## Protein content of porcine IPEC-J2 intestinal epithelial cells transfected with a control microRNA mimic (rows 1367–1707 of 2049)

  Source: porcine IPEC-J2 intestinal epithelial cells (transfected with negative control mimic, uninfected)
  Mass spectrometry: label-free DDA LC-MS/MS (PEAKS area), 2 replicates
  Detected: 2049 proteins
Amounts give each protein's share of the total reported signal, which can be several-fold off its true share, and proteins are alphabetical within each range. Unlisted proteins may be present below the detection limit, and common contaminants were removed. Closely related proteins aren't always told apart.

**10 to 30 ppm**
gene	description
AASDHPPT	4'-phosphopantetheinyl transferase
ABCE1	ATP binding cassette subfamily E member 1
ABCF3	ATP binding cassette subfamily F member 3
ACIN1	Apoptotic chromatin condensation inducer 1
ACP1	Low molecular weight cytosolic acid phosphatase
ADPGK	ADP dependent glucokinase
AGR2	Anterior gradient 2 protein disulphide isomerase family member
AK3	GTP:AMP phosphotransferase AK3 mitochondrial
ALCAM	Activated leukocyte cell adhesion molecule
ALDH16A1	Aldehyde dehydrogenase 16 family member A1
ANKFY1	Ankyrin repeat and FYVE domain containing 1
AP1G2	AP-1 complex subunit gamma
AP3S1	Clat_adaptor_s domain-containing protein
ARHGEF2	Guanine nucleotide exchange factor H1
ARL8B	Uncharacterized protein
ARPC2	Arp2/3 complex 34 kDa subunit
ATP2B4	Calcium-transporting ATPase
ATP6V0A1	V-type proton ATPase subunit a
ATP6V1C1	V-type proton ATPase subunit C
ATXN3L	Ubiquitinyl hydrolase 1
BAG3	BAG cochaperone 3
CCDC6	Coiled-coil domain containing 6
CCNYL1	Cyclin-Y-like protein 1 isoform 3
CD151	Tetraspanin
CDK2	Protein kinase domain-containing protein
CHP1	Calcineurin like EF-hand protein 1
CLDN6	Claudin
CLINT1	Clathrin interactor 1
COG3	Component of oligomeric Golgi complex 3
CPSF7	Cleavage and polyadenylation specific factor 7
CRELD1	Protein disulfide-isomerase
CRYBG2	Crystallin beta-gamma domain containing 2
CSNK2A2	Casein kinase 2 alpha 2
CTNNBL1	Catenin beta like 1
CTSD	Cathepsin D
CUL3	Cullin 3
CUL5	Cullin 5
CYB5B	Cytochrome b5 type B
DAD1	Dolichyl-diphosphooligosaccharide--protein glycosyltransferase subunit DAD1
DARS2	Aspartyl-tRNA synthetase 2 mitochondrial
DDX23	RNA helicase
DENR	Density-regulated protein
DHX36	RNA helicase
DIABLO	Diablo homolog mitochondrial
DNAJA1	DnaJ homolog subfamily A member 1 isoform 1
DNAJA2	DnaJ heat shock protein family (Hsp40) member A2
DNAJB1	DnaJ heat shock protein family (Hsp40) member B1
DNAJB11	DnaJ homolog subfamily B member 11
DUSP3	Dual specificity protein phosphatase
EIF2B4	Eukaryotic translation initiation factor 2B subunit delta
EIF2B5	eIF-2B GDP-GTP exchange factor subunit epsilon
ELOVL1	Elongation of very long chain fatty acids protein 1
ERH	Enhancer of rudimentary homolog
FADD	FAS-associated death domain protein
FAM102B	Family with sequence similarity 102 member B
FAM91A1	Family with sequence similarity 91 member A1
FAM98B	Family with sequence similarity 98 member B
FARSA	Phenylalanine--tRNA ligase
FNTA	Uncharacterized protein
FUBP3	Uncharacterized protein
GALNT3	Polypeptide N-acetylgalactosaminyltransferase
GCA	Grancalcin
GFUS	GDP-4-keto-6-deoxy-D-mannose-3 5-epimerase-4-reductase
GLIPR2	GLI pathogenesis related 2
GNAS	GNAS complex locus
GYS1	Glycogen [starch] synthase
HDHD5	Haloacid dehalogenase like hydrolase domain containing 5
HIP1R	Huntingtin interacting protein 1 related
HIST1H2BD	Histone H2B
HS2ST1	Uncharacterized protein
HSDL2	Hydroxysteroid dehydrogenase like 2
HSPBP1	HSPA (Hsp70) binding protein 1
HTATIP2	HIV-1 Tat interactive protein 2
IARS2	Isoleucyl-tRNA synthetase
IDI1	Isopentenyl-diphosphate Delta-isomerase
IFIT5	Uncharacterized protein
IPO9	Importin 9
IQGAP2	IQ motif containing GTPase activating protein 2
ITGA3	Integrin subunit alpha 3
ITPA	Inosine triphosphate pyrophosphatase
ITPR3	Inositol 1 4 5-trisphosphate receptor type 3
KIF5A	Kinesin-like protein
KLC1	Kinesin light chain
KPNA3	Importin subunit alpha
KPNA6	Importin subunit alpha
KRR1	KRR1 small subunit processome component
LGMN	Asparaginyl endopeptidase
LNPEP	Leucyl and cystinyl aminopeptidase
LOC102162486	Uncharacterized protein
LOC110257570	TRPM8 channel-associated factor 2 isoform X1
LSM3	U6 snRNA-associated Sm-like protein LSm3
LSM4	U6 snRNA-associated Sm-like protein LSm4
MAGI3	Membrane-associated guanylate kinase inverted 3
MAP2K4	Dual specificity mitogen-activated protein kinase kinase 4 isoform 1
MAP7D1	MAP7 domain containing 1
MAVS	Mitochondrial antiviral signaling protein
MBOAT7	Membrane bound O-acyltransferase domain containing 7
METAP1	Methionine aminopeptidase
METAP2	Methionine aminopeptidase 2
MFSD10	Major facilitator superfamily domain containing 10
MMUT	Methylmalonyl-CoA mutase, mitochondrial
MOB1A	MOB kinase activator 1A
MRPL39	Mitochondrial ribosomal protein L39
MRPS26	28S ribosomal protein S26 mitochondrial
MTA3	Metastasis associated 1 family member 3
MTX1	Metaxin-1
MYBBP1A	MYB binding protein 1a
MYDGF	Myeloid derived growth factor
MYEF2	Myelin expression factor 2
NAT10	RNA cytidine acetyltransferase
NCAPG	Non-SMC condensin I complex subunit G
NDRG1	N-myc downstream-regulated gene 1 protein
NDUFA10	NADH dehydrogenase [ubiquinone] 1 alpha subcomplex subunit 10 mitochondrial
NDUFB4	Complex I-B15
NDUFB9	Complex I-B22
NDUFC2	NADH dehydrogenase [ubiquinone] 1 subunit C2
NDUFV3	Complex I-9kD
NECTIN2	Nectin cell adhesion molecule 2
NEK7	NIMA related kinase 7
NFU1	NFU1 iron-sulfur cluster scaffold homolog mitochondrial
NOB1	RNA-binding protein NOB1
NOC2L	Nucleolar complex protein 2 homolog
NOLC1	Nucleolar and coiled-body phosphoprotein 1
NRBP1	Nuclear receptor binding protein 1
NUFIP2	Nuclear FMR1 interacting protein 2
NUP155	Nucleoporin 155
NUP210	Nucleoporin 210
OSBPL8	Oxysterol-binding protein
OSBPL9	Oxysterol-binding protein
P4HA1	Procollagen-proline 4-dioxygenase
PAAF1	WD_REPEATS_REGION domain-containing protein
PAICS	AIR carboxylase
PDHX	Dihydrolipoamide acetyltransferase component of pyruvate dehydrogenase complex
PDPN	Podoplanin
PEF1	Penta-EF-hand domain containing 1
PGLS	6-phosphogluconolactonase
PHGDH	D-3-phosphoglycerate dehydrogenase
PICALM	Phosphatidylinositol binding clathrin assembly protein
PIP4K2C	Phosphatidylinositol-5-phosphate 4-kinase type 2 gamma
PMPCA	Alpha-MPP
PNPO	Pyridoxal 5'-phosphate synthase
POGLUT1	Protein O-glucosyltransferase 1
POGLUT3	KDEL motif-containing protein 2
PPFIA1	PTPRF interacting protein alpha 1
PPIL3	Peptidyl-prolyl cis-trans isomerase
PPP1R7	Uncharacterized protein
PPP2R5C	Protein phosphatase 2 regulatory subunit B'gamma
PPP2R5D	Serine/threonine-protein phosphatase 2A 56 kDa regulatory subunit
PPP3CA	Serine/threonine-protein phosphatase
PPP6C	Serine/threonine-protein phosphatase
PPT1	Palmitoyl-protein hydrolase 1
PRKAA1	Acetyl-CoA carboxylase kinase
PRNP	Major prion protein
PRPF6	PRP6 homolog
PTGR1	15-oxoprostaglandin 13-reductase
PTPA	Serine/threonine-protein phosphatase 2A activator
PTPN1	Tyrosine-protein phosphatase non-receptor type
PTPN23	Protein tyrosine phosphatase non-receptor type 23
PXN	Paxillin
RAB11FIP1	Uncharacterized protein
RAB18	Ras-related protein Rab-18
RABGGTA	Geranylgeranyl transferase type-2 subunit alpha
RAI14	Retinoic acid induced 14
RALA	Small monomeric GTPase
RAP2A	Ras-related protein Rap-2a
RETSAT	All-trans-retinol 13 14-reductase
RING1	E3 ubiquitin-protein ligase RING1
RNPS1	RNA-binding protein with serine-rich domain 1
RO60	Ro60 Y RNA binding protein
RPF2	Ribosome production factor 2 homolog
RPL37	Ribosomal protein L37
RPL37A	Ribosomal protein L37a
RUFY1	RUN and FYVE domain containing 1
SACM1L	SAC1 like phosphatidylinositide phosphatase
SAP18	18 kDa Sin3-associated polypeptide
SAR1A	Small COPII coat GTPase SAR1A
SBDS	Ribosome maturation protein SBDS
SCO1	Synthesis of cytochrome C oxidase 1
SCPEP1	Carboxypeptidase
SCRN2	Secernin-2
SDCBP	Syndecan binding protein
SEC23IP	SEC23 interacting protein
SEC62	Translocation protein SEC62
SEPTIN10	Septin
SERPINB9	SERPIN domain-containing protein
SERPINH1	Collagen-binding protein
SF3B4	Splicing factor 3b subunit 4
SFXN1	Sideroflexin-1
SHTN1	Shootin-1
SIRT2	Sirtuin 2
SLC1A5	Amino acid transporter
SLC25A4	ADP/ATP translocase
SMAD2	Mothers against decapentaplegic homolog
SMC2	Structural maintenance of chromosomes protein
SNRPC	U1 small nuclear ribonucleoprotein C
SNRPD1	Small nuclear ribonucleoprotein Sm D1
SNX3	Sorting nexin-3
SNX9	Sorting nexin
SPTAN1	Spectrin alpha non-erythrocytic 1
SPTBN4	Spectrin beta non-erythrocytic 4
STRN3	Striatin 3
SUMF1	Sulfatase modifying factor 1
TAB1	PPM-type phosphatase domain-containing protein
TAF15	TATA-box binding protein associated factor 15
TANGO2	Transport and golgi organization 2 homolog
TBC1D15	TBC1 domain family member 15
TBCD	Tubulin-specific chaperone D
TENT4B	Terminal nucleotidyltransferase 4B
TFAM	Transcription factor A, mitochondrial
TIMM50	Mitochondrial import inner membrane translocase subunit TIM50
TMED5	Transmembrane emp24 domain-containing protein 5
TMEM33	Transmembrane protein 33
TMEM41B	Transmembrane protein 41B
TMX3	Thioredoxin related transmembrane protein 3
TOR1AIP2	Torsin 1A interacting protein 2
TRA2A	Transformer 2 alpha homolog
TRA2B	Transformer 2 beta homolog
TRIM28	Tripartite motif containing 28
TRMT6	tRNA (adenine(58)-N(1))-methyltransferase non-catalytic subunit TRM6
UBA2	Uncharacterized protein
UBA5	UFM1-activating enzyme
UBE2J1	Ubiquitin-conjugating enzyme E2 J1
UBE2M	Ubiquitin conjugating enzyme E2 M
UBE2N	UBC core domain-containing protein
UFL1	E3 UFM1-protein ligase 1
UMPS	OMPdecase
UPK1B	Tetraspanin
USP10	Ubiquitin carboxyl-terminal hydrolase
VPS29	Vacuolar protein sorting-associated protein 29
WASF2	Wiskott-Aldrich syndrome protein family member
WASHC4	WASH complex subunit 4
WBP11	Uncharacterized protein
ZC3H15	Zinc finger CCCH domain-containing protein 15
ZC3HAV1	Zinc finger CCCH-type antiviral protein 1 isoform 1
ZW10	Centromere/kinetochore protein zw10 homolog

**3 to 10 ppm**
gene	name
A0A5G2QN35	UEV domain-containing protein
A0A5G2QU70	RRM domain-containing protein
AACS	Acetoacetyl-CoA synthetase
ACOT7	Acyl-CoA thioesterase 7
ADH5	S-(hydroxymethyl)glutathione dehydrogenase
ALAD	Delta-aminolevulinic acid dehydratase
APIP	Methylthioribulose-1-phosphate dehydratase
ARFGAP1	ADP ribosylation factor GTPase activating protein 1
ATAD3A	AAA domain-containing protein
CKAP5	Cytoskeleton associated protein 5
CNOT1	CCR4-NOT transcription complex subunit 1
COMMD9	COMM domain containing 9
COX6C	Cytochrome c oxidase subunit 6C
CSNK1A1	Casein kinase I isoform alpha
DIS3	DIS3 homolog exosome endoribonuclease and 3'-5' exoribonuclease
DNAJC13	J domain-containing protein
DOHH	Deoxyhypusine hydroxylase
DTYMK	dTMP kinase
DYNC1I1	Dynein cytoplasmic 1 intermediate chain 1
EHD4	EH domain containing 4
EIF1	Eukaryotic translation initiation factor 1
EIF2B1	Translation initiation factor eIF-2B subunit alpha
ENC1	Ectoderm-neural cortex protein 1
ERC1	ELKS/RAB6-interacting/CAST family member 1
F1SHL4	RRM domain-containing protein
F2Z581	Histone domain-containing protein
FAR1	Fatty acyl-CoA reductase
FIS1	Mitochondrial fission 1 protein
GATAD2B	GATA zinc finger domain containing 2B
GEMIN5	Gem nuclear organelle associated protein 5
GOLGA2	GOLGA2L5 domain-containing protein
GOLGA3	Golgin A3
H2AW	Histone H2A
HNRNPA2B1	Heterogeneous nuclear ribonucleoproteins A2/B1
HNRNPUL1	Heterogeneous nuclear ribonucleoprotein U like 1
HSPG2	Heparan sulfate proteoglycan 2
IGF2BP3	Insulin like growth factor 2 mRNA binding protein 3
KPNA4	Importin subunit alpha
LACTB2	Beta-lactamase-like protein 2
LAMB3	Laminin subunit beta 3
LAMC1	Laminin subunit gamma 1
LANCL1	LanC like 1
LEMD2	LEM domain nuclear envelope protein 2
LOC100152428	Uncharacterized protein
LOC100516390	AAA domain-containing protein
LTV1	Protein LTV1 homolog
LYPLA2	Lysophospholipase 2
MAP2K3	Mitogen-activated protein kinase kinase 3
MAPK14	Mitogen-activated protein kinase
MRPS30	39S ribosomal protein S30 mitochondrial
NDUFB8	NADH dehydrogenase [ubiquinone] 1 beta subcomplex subunit 8 mitochondrial
NEDD4L	HECT-type E3 ubiquitin transferase
NEU1	Exo-alpha-sialidase
NIPSNAP2	Uncharacterized protein
NSF	Vesicle-fusing ATPase
NUP107	Nuclear pore complex protein
NUP214	Nucleoporin 214
NUP98	Nuclear pore complex protein Nup96
PARVA	Parvin alpha
PDIA5	Protein disulfide isomerase family A member 5
PDPK1	3-phosphoinositide-dependent protein kinase 1
PDS5A	PDS5 cohesin associated factor A
PLOD2	Procollagen-lysine 5-dioxygenase
PNN	Pinin
POLDIP3	DNA polymerase delta interacting protein 3
PPP4R1	Protein phosphatase 4 regulatory subunit 1
PPP4R2	Protein phosphatase 4 regulatory subunit 2
PPP6R3	Protein phosphatase 6 regulatory subunit 3
PRRC2A	Proline rich coiled-coil 2A
PRTFDC1	Phosphoribosyl transferase domain containing 1
PSMD10	Proteasome 26S subunit non-ATPase 10
PUS1	Pseudouridine synthase 1
RAB8A	RAB8A member RAS oncogene family
RABEPK	Rab9 effector protein with kelch motifs
RETREG3	Reticulophagy regulator 3
RIPK1	Receptor interacting serine/threonine kinase 1
RNMT	mRNA cap guanine-N7 methyltransferase
ROCK2	Rho-associated protein kinase 2
SDF2	Stromal cell-derived factor 2
SEC16A	Protein transport protein sec16
SKP1	S-phase kinase-associated protein 1
SLC16A1	Monocarboxylate transporter 1
SLC1A1	Amino acid transporter
SNAP29	Synaptosome associated protein 29
SNF8	Vacuolar-sorting protein SNF8
SNX12	Sorting nexin 12
SNX4	Sorting nexin 4
SNX8	Sorting nexin 8
SRPK1	SRSF protein kinase 1
STK3	Non-specific serine/threonine protein kinase
STRN	Striatin
TBCB	Cytoskeleton-associated protein 1
TCERG1	Transcription elongation regulator 1
TJP3	Tight junction protein 3
TMED1	Transmembrane p24 trafficking protein 1
TMTC3	Dolichyl-phosphate-mannose--protein mannosyltransferase
TMX1	Thioredoxin-related transmembrane protein 1
TNFSF9	TNF superfamily member 9
UBXN1	UBX domain protein 1
UCHL5	Ubiquitin carboxyl-terminal hydrolase isozyme L5
UCK2	Uridine-cytidine kinase
UFSP2	Ufm1-specific protease 2
VGF	VGF nerve growth factor inducible
VPS28	Vacuolar protein sorting-associated protein 28 homolog
WASHC1	WH2 domain-containing protein
ZCCHC8	Zinc finger CCHC-type containing 8